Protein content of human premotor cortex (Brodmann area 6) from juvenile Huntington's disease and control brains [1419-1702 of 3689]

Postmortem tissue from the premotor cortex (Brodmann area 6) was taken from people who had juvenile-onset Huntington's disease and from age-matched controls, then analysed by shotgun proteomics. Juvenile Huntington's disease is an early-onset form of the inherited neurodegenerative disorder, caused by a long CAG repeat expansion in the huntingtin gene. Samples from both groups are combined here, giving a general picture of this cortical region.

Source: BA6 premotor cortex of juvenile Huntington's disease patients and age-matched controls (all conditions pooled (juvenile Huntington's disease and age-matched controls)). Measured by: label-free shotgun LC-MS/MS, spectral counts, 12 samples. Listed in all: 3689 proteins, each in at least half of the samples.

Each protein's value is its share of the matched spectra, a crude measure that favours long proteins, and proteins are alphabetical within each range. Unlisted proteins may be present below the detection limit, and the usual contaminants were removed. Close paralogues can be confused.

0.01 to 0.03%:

| Gene | Description |
| --- | --- |
| ACADM | Medium-chain-specific acyl-CoA dehydrogenase, mitochondrial |
| ACOT13 | Acyl-coenzyme A thioesterase 13 |
| ACOX1 | Peroxisomal acyl-coenzyme A oxidase 1 |
| ACP1 | Low molecular weight phosphotyrosine protein phosphatase |
| ADCY2 | Adenylate cyclase type 2 |
| ADSS2 | Adenylosuccinate synthetase isozyme 2 |
| AGFG1 | Arf-GAP domain and FG repeat-containing protein 1 |
| AHCYL2 | Adenosylhomocysteinase 3 |
| AKAP5 | A-kinase anchor protein 5 |
| AKR1C3 | Aldo-keto reductase family 1 member C3 |
| AKT3 | RAC-gamma serine/threonine-protein kinase |
| AP2S1 | AP-2 complex subunit sigma |
| APBB1 | Amyloid beta precursor protein binding family B member 1 |
| APLP1 | Amyloid beta precursor like protein 1 |
| APOD | Apolipoprotein D |
| APOOL | MICOS complex subunit MIC27 |
| ARF4 | ADP-ribosylation factor 4 |
| ARF6 | ADP-ribosylation factor 6 |
| ARHGAP21 | Rho GTPase-activating protein 21 |
| ARHGEF7 | Rho guanine nucleotide exchange factor 7 |
| ARL15 | ADP-ribosylation factor-like protein 15 |
| ARMC10 | Armadillo repeat-containing protein 10 |
| ARMT1 | Damage-control phosphatase ARMT1 |
| ARPP19 | cAMP-regulated phosphoprotein 19 |
| ASS1 | Argininosuccinate synthase |
| ASTN1 | Astrotactin-1 |
| ATAD1 | Outer mitochondrial transmembrane helix translocase |
| ATG7 | Ubiquitin-like modifier-activating enzyme ATG7 |
| ATOX1 | Copper transport protein ATOX1 |
| ATP1B3 | Sodium/potassium-transporting ATPase subunit beta-3 |
| ATP5F1D | ATP synthase F(1) complex subunit delta, mitochondrial |
| BAG3 | BAG family molecular chaperone regulator 3 |
| BCAM | Basal cell adhesion molecule |
| BCR | Breakpoint cluster region protein |
| BRAF | Serine/threonine-protein kinase B-raf |
| BRK1 | Protein BRICK1 |
| BSCL2 | HCG2020143, isoform CRA_b |
| BTBD8 | BTB/POZ domain-containing protein 8 |
| CACNB1 | Voltage-dependent L-type calcium channel subunit beta-1 |
| CAMK4 | Calcium/calmodulin-dependent protein kinase type IV |
| CAMSAP2 | Calmodulin-regulated spectrin-associated protein 2 |
| CARNS1 | Carnosine synthase 1 |
| CAVIN1 | Caveolae-associated protein 1 |
| CCNY | Cyclin-Y |
| CDC42EP4 | Cdc42 effector protein 4 |
| CHMP4B | Charged multivesicular body protein 4b |
| CLVS2 | Clavesin-2 |
| COL18A1 | Collagen alpha-1(XVIII) chain |
| COL6A2 | Collagen alpha-2(VI) chain |
| COPB2 | Coatomer subunit beta' |
| COPG1 | Coatomer subunit gamma-1 |
| COPS8 | COP9 signalosome complex subunit 8 |
| CORO1B | Coronin-1B |
| COTL1 | Coactosin-like protein |
| COX7A2L | Cytochrome c oxidase subunit 7A2-like, mitochondrial |
| CPNE4 | Copine-4 |
| CPPED1 | Serine/threonine-protein phosphatase CPPED1 |
| CPT2 | Carnitine O-palmitoyltransferase 2, mitochondrial |
| CRK | Adapter molecule crk |
| CYB5R2 | NADH-cytochrome b5 reductase 2 |
| CZIB | CXXC motif containing zinc binding protein |
| DAAM2 | Disheveled-associated activator of morphogenesis 2 |
| DCUN1D1 | DCN1-like protein 1 |
| DDOST | Dolichyl-diphosphooligosaccharide--protein glycosyltransferase 48 kDa subunit |
| DIRAS1 | GTP-binding protein Di-Ras1 |
| DIRAS2 | GTP-binding protein Di-Ras2 |
| DLGAP1 | Disks large-associated protein 1 |
| DLGAP3 | Disks large-associated protein 3 |
| DNAJA3 | DnaJ homolog subfamily A member 3, mitochondrial |
| DNAJB4 | DnaJ homolog subfamily B member 4 |
| DNAJB6 | DnaJ homolog subfamily B member 6 |
| DNPH1 | 2'-deoxynucleoside 5'-phosphate N-hydrolase 1 |
| DPP3 | Dipeptidyl peptidase 3 |
| DTD1 | D-aminoacyl-tRNA deacylase 1 |
| DTNA | Dystrobrevin alpha |
| DYNLL2 | Dynein light chain 2, cytoplasmic |
| DYNLRB1 | Dynein light chain roadblock-type 1 |
| ECHDC1 | Ethylmalonyl-CoA decarboxylase |
| ECPAS | Proteasome adapter and scaffold protein ECM29 |
| EHD2 | EH domain-containing protein 2 |
| EIF2S2 | Eukaryotic translation initiation factor 2 subunit 2 |
| EIF3C | Eukaryotic translation initiation factor 3 subunit C |
| EIF3F | Eukaryotic translation initiation factor 3 subunit F |
| EIF4A1 | Eukaryotic initiation factor 4A-I |
| EIF4G3 | Eukaryotic translation initiation factor 4 gamma 3 |
| ELOB | Elongin-B |
| EMC1 | ER membrane protein complex subunit 1 |
| ERH | Enhancer of rudimentary homolog |
| ERP44 | Endoplasmic reticulum resident protein 44 |
| ETF1 | Eukaryotic peptide chain release factor subunit 1 |
| EXOC1 | Exocyst complex component 1 |
| FABP7 | Fatty acid-binding protein, brain |
| FAF2 | FAS-associated factor 2 |
| FAM98B | Protein FAM98B |
| FDPS | Farnesyl pyrophosphate synthase |
| FDXR | NADPH:adrenodoxin oxidoreductase, mitochondrial |
| FERMT2 | Fermitin family homolog 2 |
| FKBP8 | Peptidyl-prolyl cis-trans isomerase FKBP8 |
| FMOD | Fibromodulin |
| GART | Trifunctional purine biosynthetic protein adenosine-3 |
| GFUS | GDP-L-fucose synthase |
| GLTP | Glycolipid transfer protein |
| GMPR2 | GMP reductase |
| GNG12 | Guanine nucleotide-binding protein G(I)/G(S)/G(O) subunit gamma-12 |
| GPI | Glucose-6-phosphate isomerase |
| GPRC5B | G-protein coupled receptor family C group 5 member B |
| GRPEL1 | GrpE protein homolog 1, mitochondrial |
| GUCY1A2 | Guanylate cyclase soluble subunit alpha-2 |
| GYG1 | Glycogenin-1 |
| H0YIV9 | Glutamyl-tRNA(Gln) amidotransferase subunit C, mitochondrial |
| HBS1L | HBS1-like protein |
| HCN2 | Potassium/sodium hyperpolarization-activated cyclic nucleotide-gated channel 2 |
| HIP1 | Huntingtin-interacting protein 1 |
| HIST1H3D | Histone H2A |
| HNRNPDL | Heterogeneous nuclear ribonucleoprotein D-like |
| HPX | Hemopexin |
| HYCC2 | Hyccin 2 |
| IGBP1 | Immunoglobulin-binding protein 1 |
| IGLL5 | Immunoglobulin lambda-like polypeptide 5 |
| ISOC1 | Isochorismatase domain-containing protein 1 |
| ISOC2 | Isochorismatase domain-containing protein 2 |
| IST1 | IST1 homolog |
| ITGAV | Integrin alpha-V |
| ITGB1 | Integrin beta-1 |
| JAM3 | Junctional adhesion molecule C |
| KIF3A | Kinesin-like protein KIF3A |
| KIF3B | Kinesin-like protein KIF3B |
| KTN1 | Kinectin |
| LAMTOR1 | Ragulator complex protein LAMTOR1 |
| LGALS3 | Galectin-3 |
| LGALS3BP | Galectin-3-binding protein |
| LINGO1 | Leucine-rich repeat and immunoglobulin-like domain-containing nogo receptor-interacting protein 1 |
| LNPK | Endoplasmic reticulum junction formation protein lunapark |
| LRRC40 | Leucine-rich repeat-containing protein 40 |
| LRRC59 | Leucine-rich repeat-containing protein 59 |
| LRRC8A | Volume-regulated anion channel subunit LRRC8A |
| LY6H | Lymphocyte antigen 6H |
| LZTFL1 | Leucine zipper transcription factor-like protein 1 |
| MAP1LC3B2/MAP1LC3B | Microtubule-associated protein 1 light chain 3 beta 2 |
| MBOAT7 | Membrane-bound acylglycerophosphatidylinositol O-acyltransferase MBOAT7 |
| MCCC1 | Methylcrotonoyl-CoA carboxylase subunit alpha, mitochondrial |
| MICAL3 | [F-actin]-monooxygenase MICAL3 |
| MLC1 | Membrane protein MLC1 |
| MOG | Myelin-oligodendrocyte glycoprotein |
| MPP1 | 55 kDa erythrocyte membrane protein |
| MROH1 | Maestro heat-like repeat-containing protein family member 1 |
| MT-ND4 | NADH-ubiquinone oxidoreductase chain 4 |
| MTDH | Protein LYRIC |
| MTMR2 | Phosphatidylinositol-3,5-bisphosphate 3-phosphatase MTMR2 |
| MTPN | Myotrophin |
| MTURN | Maturin |
| MYO6 | Unconventional myosin-VI |
| NANS | N-acetylneuraminate-9-phosphate synthase |
| NDUFB11 | NADH dehydrogenase [ubiquinone] 1 beta subcomplex subunit 11, mitochondrial |
| NDUFS5 | NADH dehydrogenase [ubiquinone] iron-sulfur protein 5 |
| NDUFS7 | NADH dehydrogenase [ubiquinone] iron-sulfur protein 7, mitochondrial |
| NID1 | Nidogen-1 |
| NIT1 | Deaminated glutathione amidase |
| NONO | Non-POU domain-containing octamer-binding protein |
| NRGN | Neurogranin |
| NT5E | 5'-nucleotidase |
| NTRK2 | BDNF/NT-3 growth factors receptor |
| NUCKS1 | Nuclear ubiquitous casein and cyclin-dependent kinase substrate 1 |
| OGN | Mimecan |
| PEPD | Xaa-Pro dipeptidase |
| PFDN1 | Prefoldin subunit 1 |
| PFDN5 | Prefoldin subunit 5 |
| PFDN6 | Prefoldin subunit 6 |
| PGAM5 | Serine/threonine-protein phosphatase PGAM5, mitochondrial |
| PGM3 | Phosphoacetylglucosamine mutase |
| PGP | Glycerol-3-phosphate phosphatase |
| PICALM | Phosphatidylinositol-binding clathrin assembly protein |
| PLAA | Phospholipase A-2-activating protein |
| PLLP | Plasmolipin |
| PLPP3 | Phospholipid phosphatase 3 |
| PMP2 | Myelin P2 protein |
| PMPCA | Mitochondrial-processing peptidase subunit alpha |
| PPP1R1B | Protein phosphatase 1 regulatory subunit 1B |
| PPP1R2 | Protein phosphatase inhibitor 2 |
| PPP1R9A | Neurabin-1 |
| PRKACA | cAMP-dependent protein kinase catalytic subunit alpha |
| PRNP | Major prion protein |
| PRPF19 | Pre-mRNA-processing factor 19 |
| PRUNE2 | Protein prune homolog 2 |
| PSMA4 | Proteasome subunit alpha type-4 |
| PSMB4 | Proteasome subunit beta type-4 |
| PSMD12 | 26S proteasome non-ATPase regulatory subunit 12 |
| PSMD5 | 26S proteasome non-ATPase regulatory subunit 5 |
| PSPC1 | Paraspeckle component 1 |
| PTPRA | Receptor-type tyrosine-protein phosphatase alpha |
| RAB21 | Ras-related protein Rab-21 |
| RAB23 | Ras-related protein Rab-23 |
| RAB4A | Ras-related protein Rab-4A |
| RAB4B | Ras-related protein Rab-4B |
| RAB5B | Ras-related protein Rab-5B |
| RABGAP1 | Rab GTPase-activating protein 1 |
| RABGGTA | Geranylgeranyl transferase type-2 subunit alpha |
| RANBP6 | Ran-binding protein 6 |
| RANGAP1 | Ran GTPase-activating protein 1 |
| RAP2B | Ras-related protein Rap-2b |
| RAPGEF4 | Rap guanine nucleotide exchange factor 4 |
| RARS1 | Arginine--tRNA ligase, cytoplasmic |
| RASGRF1 | Ras-specific guanine nucleotide-releasing factor 1 |
| RDH11 | Retinol dehydrogenase 11 |
| RGS6 | Regulator of G-protein signaling 6 |
| RNPEP | Aminopeptidase B |
| RO60 | RNA-binding protein RO60 |
| RPL18A | Large ribosomal subunit protein eL20 |
| RPL19 | Large ribosomal subunit protein eL19 |
| RPL23A | Large ribosomal subunit protein uL23 |
| RPL27 | Large ribosomal subunit protein eL27 |
| RPL35 | Large ribosomal subunit protein uL29 |
| RPLP1 | Large ribosomal subunit protein P1 |
| RPS20 | Small ribosomal subunit protein uS10 |
| RPS7 | Small ribosomal subunit protein eS7 |
| S100A6 | Protein S100-A6 |
| S100A9 | Protein S100-A9 |
| SACM1L | Phosphatidylinositol-3-phosphatase SAC1 |
| SCARB2 | Lysosome membrane protein 2 |
| SCG3 | Secretogranin-3 |
| SCN3B | Sodium channel regulatory subunit beta-3 |
| SCP2 | Sterol carrier protein 2 |
| SEC13 | Protein SEC13 homolog |
| SEC14L2 | SEC14-like protein 2 |
| SEC23A | Protein transport protein Sec23A |
| SEC24B | Protein transport protein Sec24B |
| SERPINA3 | Alpha-1-antichymotrypsin |
| SF3B3 | Splicing factor 3B subunit 3 |
| SH3BGRL3 | SH3 domain-binding glutamic acid-rich-like protein 3 |
| SH3GLB1 | Endophilin-B1 |
| SH3KBP1 | SH3 domain-containing kinase-binding protein 1 |
| SHMT2 | Serine hydroxymethyltransferase, mitochondrial |
| SLC25A1 | Tricarboxylate transport protein, mitochondrial |
| SLC27A4 | Long-chain fatty acid transport protein 4 |
| SLC2A13 | Proton myo-inositol cotransporter |
| SLC6A1 | Sodium- and chloride-dependent GABA transporter 1 |
| SLC6A11 | Sodium- and chloride-dependent GABA transporter 3 |
| SLC9A6 | Sodium/hydrogen exchanger 6 |
| SLIRP | SRA stem-loop-interacting RNA-binding protein, mitochondrial |
| SNAP29 | Synaptosomal-associated protein 29 |
| SNPH | Syntaphilin |
| SNRNP70 | U1 small nuclear ribonucleoprotein 70 kDa |
| SNX27 | Sorting nexin-27 |
| SORBS1 | Sorbin and SH3 domain-containing protein 1 |
| SRSF2 | Serine/arginine-rich splicing factor 2 |
| STAT1 | Signal transducer and activator of transcription 1-alpha/beta |
| STK24 | Serine/threonine-protein kinase 24 |
| STK39 | STE20/SPS1-related proline-alanine-rich protein kinase |
| STRN3 | Striatin-3 |
| STXBP5L | Syntaxin-binding protein 5-like |
| SUB1 | Activated RNA polymerase II transcriptional coactivator p15 |
| SUCLG2 | Succinate--CoA ligase [GDP-forming] subunit beta, mitochondrial |
| SYNGR3 | Synaptogyrin-3 |
| TANC2 | Protein TANC2 |
| TAOK1 | Serine/threonine-protein kinase TAO1 |
| TBC1D17 | TBC1 domain family member 17 |
| TFAM | Transcription factor A, mitochondrial |
| TGM2 | Protein-glutamine gamma-glutamyltransferase 2 |
| THNSL1 | Threonine synthase-like 1 |
| TIAM2 | Rho guanine nucleotide exchange factor TIAM2 |
| TIMM50 | Mitochondrial import inner membrane translocase subunit TIM50 |
| TKFC | Triokinase/FMN cyclase |
| TMEM126A | Transmembrane protein 126A |
| TMSB4X | Thymosin beta-4 |
| TMX3 | Protein disulfide-isomerase TMX3 |
| TOMM22 | Mitochondrial import receptor subunit TOM22 homolog |
| TOMM40 | Mitochondrial import receptor subunit TOM40 homolog |
| TPM1 | Tropomyosin alpha-1 chain |
| TPM2 | Tropomyosin beta chain |
| TSFM | Elongation factor Ts, mitochondrial |
| TSN | Translin |
| UBAP2L | Ubiquitin-associated protein 2-like |
| UBE2V2 | Ubiquitin-conjugating enzyme E2 variant 2 |
| UBL4A | Ubiquitin-like protein 4A |
| UCHL3 | Ubiquitin carboxyl-terminal hydrolase isozyme L3 |
| UNC13A | Protein unc-13 homolog A |
| VAMP1 | Vesicle-associated membrane protein 1 |
| VPS26A | Vacuolar protein sorting-associated protein 26A |
| VPS50 | Syndetin |
| WASF3 | Actin-binding protein WASF3 |
| WBP2 | WW domain-binding protein 2 |
| WDR13 | WD repeat-containing protein 13 |
| WDR48 | WD repeat-containing protein 48 |
| ZYX | Zyxin |